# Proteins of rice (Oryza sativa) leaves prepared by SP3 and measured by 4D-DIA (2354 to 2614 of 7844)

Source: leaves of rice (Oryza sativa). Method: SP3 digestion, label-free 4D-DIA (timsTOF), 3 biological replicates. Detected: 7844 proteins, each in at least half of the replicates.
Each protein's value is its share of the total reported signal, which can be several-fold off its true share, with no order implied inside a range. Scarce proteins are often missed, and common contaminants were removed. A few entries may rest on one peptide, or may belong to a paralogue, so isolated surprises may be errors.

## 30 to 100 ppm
Acetyl-CoA carboxylase 1 (ACC1); B12D protein (B1029H08.20); NADH:ubiquinone reductase (non-electrogenic) (B1088C09.41-1); Expressed protein (B1377B10.20); Beta-glucosidase 27 (BGLU27); Probable serine/threonine-protein kinase BSK3 (BSK3); Calmodulin-2 (CAM2); Probable cellulose synthase A catalytic subunit 8 [UDP-forming] (CESA8).
Calcium-dependent protein kinase 8 (CPK8); NADPH--cytochrome P450 reductase 2 (CPR2); COP9 signalosome complex subunit 5 (CSN5); Cytochrome P450 93G1 (CYP93G1); Probable esterase D14L (D14L); Deoxyuridine 5'-triphosphate nucleotidohydrolase (DUT); Divinyl chlorophyllide a 8-vinyl-reductase, chloroplastic (DVR); 1-deoxy-D-xylulose 5-phosphate reductoisomerase, chloroplastic (DXR).
DnaJ protein ERDJ3B (ERDJ3B); Expansin-B18 (EXPB18); Expansin-B6 (EXPB6); Germin-like protein 8-4 (GER1); L-galactono-1,4-lactone dehydrogenase 2, mitochondrial (GLDH2); Protein GLUTELIN PRECURSOR ACCUMULATION 3 (GPA3); Plant intracellular Ras-group-related LRR protein 4 (IRL4); Protein tyrosine phosphatase, putative, expressed (LOC_Os03g01750).
Transposon protein, putative, unclassified, expressed (LOC_Os03g25150); Os11g0152500 protein (LOC_Os11g05470); Expressed protein (LOC_Os11g14390); Beta-D-xylosidase (LOC_Os11g18730); Basic blue copper protein (LOC_Os11g24140); MDR-like ABC transporter (mdr8); Histone-binding protein MSI1 (MSI1); Methylthioribose kinase 1 (MTK1).
High-affinity nitrate transporter-activating protein 2.1 (NAR2.1); Outer envelope protein 80, chloroplastic (OEP80); Mitochondrial pyruvate carrier (OJ1047_A06.120); Eukaryotic translation initiation factor 5A (OJ1118_G09.115); Systemin receptor SR160 (OJ1123_C08.6); GPI-anchored protein-like (OJ1714_H10.127); SF16 protein (OJ1729_E02.11); Os01g0130400 protein (Os01g0130400).
Os01g0133500 protein (Os01g0133500); Os01g0172800 protein (Os01g0172800); Os01g0178200 protein (Os01g0178200); Translation machinery-associated protein 22 (Os01g0195500); Os01g0251100 protein (Os01g0251100); Os01g0276200 protein (Os01g0276200); Protein transport protein SEC23 (Os01g0321700); Exocyst complex component (Os01g0351300).
40S ribosomal protein S4 (Os01g0358400); HASTY (Os01g0363900); Protein arginine methyltransferase NDUFAF7 (Os01g0588800); Os01g0598600 protein (Os01g0598600); Os01g0688200 protein (Os01g0688200); Serine/threonine-protein phosphatase (Os01g0691700); Alliin lyase-like (Os01g0717700); Os01g0740500 protein (Os01g0740500).
Os01g0748900 protein (Os01g0748900); non-specific serine/threonine protein kinase (Os01g0772600); Os01g0839900 protein (Os01g0839900); DEAD-box ATP-dependent RNA helicase 30 (Os01g0911100); Mannosyl-oligosaccharide glucosidase (Os01g0921200); E2 ubiquitin-conjugating enzyme (Os01g0925800); Os01g0935400 protein (Os01g0935400); Glutathione S-transferase (Os01g0949800).
Peroxidase (Os01g0963000); Calmodulin-binding protein-like (Os02g0105500); Histone deacetylase complex subunit SAP18 (Os02g0122000); Ribose-phosphate pyrophosphokinase 1, chloroplastic (Os02g0127700); Os02g0203700 protein (Os02g0203700); Os02g0234800 protein (Os02g0234800); Glycosyltransferase (Os02g0242900); Vacuolar protein sorting-associated protein 29 (Os02g0265400).
Ligatin (Hepatocellular carcinoma-associated antigen 56) (Os02g0557600); Os02g0567800 protein (Os02g0567800); dynamin GTPase (Os02g0738900); Ethylene-responsive protein (Os02g0760500); Os02g0763000 protein (Os02g0763000); Proliferating cell nuclear antigen (Os02g0805200); Os03g0226700 protein (Os03g0226700); Os03g0268900 protein (Os03g0268900).
Os03g0298400 protein (Os03g0298400); Os03g0309000 protein (Os03g0309000); Mitotic checkpoint protein (Os03g0448600); Acidic leucine-rich nuclear phosphoprotein 32-related protein 2 (Os03g0668900); E2 ubiquitin-conjugating enzyme (Os03g0681400); Probable histone H2A variant 3 (Os03g0743400/Os03g0162200/Os10g0418000); AAA-type ATPase (Os03g0802500); Glycosyltransferase (Os03g0804900).
Os03g0850800 protein (Os03g0850800); OSJNBb0004G23.11 protein (Os04g0106400); OSJNBb0006N15.8 protein (Os04g0376000); Os04g0381000 protein (Os04g0381000); Peroxidase (Os04g0423800); Os04g0464500 protein (Os04g0464500); Os04g0499800 protein (Os04g0499800); Os04g0524400 protein (Os04g0524400).
OSJNBa0017B10.6 protein (Os04g0564600); Os04g0577000 protein (Os04g0577000); OSJNBa0083N12.8 protein (Os04g0599900); OSJNBa0087O24.10 protein (Os04g0665800); Os05g0103100 protein (Os05g0103100); Os05g0104300 protein (Os05g0104300); GTP-binding protein (Os05g0105100); Glutaminyl-tRNA synthetase (Os05g0182800).
Os05g0273800 protein (Os05g0273800); AMP deaminase (Os05g0349200); Os05g0362500 protein (Os05g0362500); Ribosomal protein (Os05g0388500); Os05g0395300 protein (Os05g0395300); Os05g0402800 protein (Os05g0402800); Os05g0431700 protein (Os05g0431700); Os05g0470800 protein (Os05g0470800).
Os05g0549100 protein (Os05g0549100); Os05g0559900 protein (Os05g0559900); Carboxypeptidase (Os05g0582600); AER (Os06g0103200); Lung seven transmembrane receptor 1 (Os06g0132100); Os06g0168500 protein (Os06g0168500); Os06g0226050 protein (Os06g0226050); Asparagine synthetase [glutamine-hydrolyzing] 2 (Os06g0265000).
Os06g0309200 protein (Os06g0309200); Os06g0325500 protein (Os06g0325500); Thioredoxin reductase NTRA (Os06g0327300); Os06g0360300 protein (Os06g0360300); Os06g0538200 protein (Os06g0538200); Os06g0549300 protein (Os06g0549300); Serine/threonine protein phosphatase 2A 55 kDa regulatory subunit B alpha isoform (Os06g0563300); Geranylgeranyl transferase type-2 subunit alpha (Os06g0677500).
Os06g0693500 protein (Os06g0693500); BRISC and BRCA1-A complex member 2 (Os06g0715600); Os06g0722300 protein (Os06g0722300); Peroxidase (Os07g0104600); Os07g0175500 protein (Os07g0175500); Os07g0191700 protein (Os07g0191700); Os07g0193000 protein (Os07g0193000); Os07g0206800 protein (Os07g0206800).
Os07g0600700 protein (Os07g0600700); Os07g0663800 protein (Os07g0663800); Peroxidase (Os08g0113000); Os08g0178100 protein (Os08g0178100); Nucleolin 1 (Os08g0192900); Os08g0207000 protein (Os08g0207000); Signal recognition particle subunit SRP68 (Os08g0323000); Os08g0347500 protein (Os08g0347500).
Conserved oligomeric Golgi complex subunit 3 (Os08g0451000); Os08g0459300 protein (Os08g0459300); Os08g0470200 protein (Os08g0470200); Os08g0543600 protein (Os08g0543600); Os08g0566000 protein (Os08g0566000); Os09g0248900 protein (Os09g0248900); Os09g0461700 protein (Os09g0461700); Fasciclin-like arabinogalactan-protein 2-like (Os09g0476800).
peptidylprolyl isomerase (Os09g0501850); HASNA-I (Os09g0521500); Os09g0542200 protein (Os09g0542200); Os09g0562700 protein (Os09g0562700); Cytochrome P450 (Os10g0139700); Ubiquitin carboxyl-terminal hydrolase (Os10g0160000); Os10g0330000 protein (Os10g0330000); Os10g0403700 protein (Os10g0403700).
Os10g0410700 protein (Os10g0410700); Os10g0470900 protein (Os10g0470900); Epoxide hydrolase (Os10g0498200); Os10g0563000 protein (Os10g0563000); Carnitine/acylcarnitine translocase (Os10g0573700); Os11g0133600 protein (Os11g0133600); Non-lysosomal glucosylceramidase (Os11g0242100); Os11g0586900 protein (Os11g0586900).
Os11g0660300 protein (Os11g0660300); Os11g0671000 protein (Os11g0671000); Os12g0210300 protein (Os12g0210300); Os12g0479900 protein (Os12g0479900); Os12g0552500 protein (Os12g0552500); Os12g0557400 protein (Os12g0557400); Os12g0575000 protein (Os12g0575000); Os12g0604800 protein (Os12g0604800).
Os12g0623500 protein (Os12g0623500); Os12g0630700 protein (Os12g0630700); Late embryogenesis abundant protein LEA-2 subgroup domain-containing protein (OSJNBa0007C23.12); Os03g0844100 protein (OSJNBa0032G11.13); Nicotinate phosphoribosyltransferase (OSJNBa0042I09.24); Beta-1,3-glucanase (OSJNBa0075A22.22); Ubiquitin conjugation factor (OSJNBa0083F15.15); UBX domain-containing protein (OSJNBb0018B10.16).
Expressed protein (OSJNBb0021G19.8); OSJNBb0116K07.13 protein (OSJNBb0116K07.13); Aminoacyl-transfer RNA synthetases class-II family profile domain-containing protein (OsJ_00416); non-specific serine/threonine protein kinase (OsJ_02446); Protein kinase domain-containing protein (OsJ_02684); Pyruvate kinase (OsJ_02894); NADPH-dependent diflavin oxidoreductase 1 (OsJ_03361); AMP-dependent synthetase/ligase domain-containing protein (OsJ_03535).
ubiquitinyl hydrolase 1 (OsJ_03614); Cytochrome P450 (OsJ_05049); TOG domain-containing protein (OsJ_05362); DUF7906 domain-containing protein (OsJ_06679); Anion-transporting ATPase-like domain-containing protein (OsJ_08363); GAE domain-containing protein (OsJ_08775); 1,3-beta-glucan synthase (OsJ_09196); Exosome complex exonuclease RRP44 homolog A (OsJ_09271).
Uncharacterized protein (OsJ_09329); NAD-dependent epimerase/dehydratase domain-containing protein (OsJ_09688); Nucleotide-binding protein (OsJ_11803); Uncharacterized protein (OsJ_12189); 4Fe-4S ferredoxin-type domain-containing protein (OsJ_12764); Zeaxanthin epoxidase, chloroplastic (OsJ_14973); RBR-type E3 ubiquitin transferase (OsJ_15295); Uncharacterized protein (OsJ_16568).
ABC transporter D family member 1 (OsJ_16830); Transmembrane 9 superfamily member (OsJ_17269); Uncharacterized protein (OsJ_18217); SelT-like protein (OsJ_18854); Transcription elongation factor spt6 (OsJ_19048); Large ribosomal subunit protein uL1c (OsJ_21625); Signal recognition particle subunit SRP68 (OsJ_26878); PB1 domain-containing protein (OsJ_30295).
Transmembrane 9 superfamily member (OsJ_30309); Methionine aminopeptidase (OsJ_32109); La-related protein 6B (OsJ_33536); Protein transport protein Sec24-like CEF (OsJ_33894); enoyl-[acyl-carrier-protein] reductase (OsJ_34892); 4-coumarate--CoA ligase (OsJ_35359); cysteine desulfurase (OsJ_35790); Heparanase-like protein 1 (OsJ_36644).
carotenoid 9,10-dioxygenase (OsJ_37027); Cyclic nucleotide-binding domain-containing protein (OsJ_37032); Purple acid phosphatase (OsNPP2); Probable dolichyl-diphosphooligosaccharide--protein glycosyltransferase subunit 3 (OST3); H(+)-exporting diphosphatase (OVP5); Structural maintenance of chromosomes protein (P0030G11.15); proline--tRNA ligase (P0039H02.111); Lecithin diacylglycerol cholesterol acyltransferase (P0046G12.50-1).
Alpha-mannosidase (P0412C04.26); Os09g0512900 protein (P0450E05.3-1); Ubiquitin carboxyl-terminal hydrolase (P0496C02.127); DUF7906 domain-containing protein (P0498C03.39-1); Na+/H+ antiporter (P0501E09.36-1); Fertility-related ORF3 protein (P0503D09.119-1); Trafficking protein particle complex subunit (P0504D03.30-1); non-specific serine/threonine protein kinase (P0510F09.27).
Arginine/serine-rich splicing factor RSp41 (P0575F10.6-1); GHMP kinase-like (P0596H10.38-1); Peptidyl-prolyl cis-trans isomerase (P0640E12.105); Xyloglucan endotransglucosylase/hydrolase (P0681F05.108-1); Lipid transfer protein-like (P0702E04.24-2); Eukaryotic translation initiation factor 5 (P0706E03.4-1); AT-hook motif nuclear-localized protein (P0711H09.10-2); Pantoate--beta-alanine ligase (PANC).
Probable protein phosphatase 2C member 13, mitochondrial (PP2C13); Peroxidase (prx70); Cytochrome b559 subunit beta (psbF); Guanine nucleotide-binding protein subunit beta (RGB1); 26S proteasome non-ATPase regulatory subunit 6 (RPN7); Serine/threonine-protein kinase SAPK3 (SAPK3); Aquaporin SIP1-1 (SIP1-1); UPF0014 membrane protein STAR2 (STAR2).
Transportin-1 (TRN1); Thioredoxin M5, chloroplastic (TRXM); Receptor protein kinase WSS1 (WSS1); Alpha-1,3-arabinosyltransferase XAT3 (XAT3); Photosystem I assembly protein Ycf4 (ycf4).